Protein phosphatase 2C 57 (PPH1) in Arabidopsis thaliana

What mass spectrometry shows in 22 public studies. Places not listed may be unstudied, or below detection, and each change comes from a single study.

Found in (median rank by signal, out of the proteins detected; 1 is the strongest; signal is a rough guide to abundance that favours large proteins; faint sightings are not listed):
leaf  no. 1600 of 3200 (3 studies, 1600 to 1800)
rosette  no. 2200 of 4600 (2 studies, 1800 to 2500)
shoot  no. 2100 of 4400 (5 studies, 1300 to 2300)
seedling  no. 2900 of 5400 (7 studies, 1600 to 4000)
leaf epidermis  no. 2500 of 3700 (1 study)
whole plant  no. 4700 of 7300 (2 studies, 2200 to 7100)

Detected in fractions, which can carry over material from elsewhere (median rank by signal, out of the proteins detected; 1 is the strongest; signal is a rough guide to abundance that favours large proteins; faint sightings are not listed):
chloroplasts  no. 360 of 3700 (1 study)
shoot, thylakoids  no. 300 of 2600 (1 study)
leaf, thylakoid membranes  no. 290 of 1100 (1 study)

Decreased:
proUBQ10::sfGFP-MfnG (OMY-producing) vs wild type, in shoots of 14-day-old Arabidopsis thaliana seedlings grown on MS Gelzan plates: 1.9x (n=3)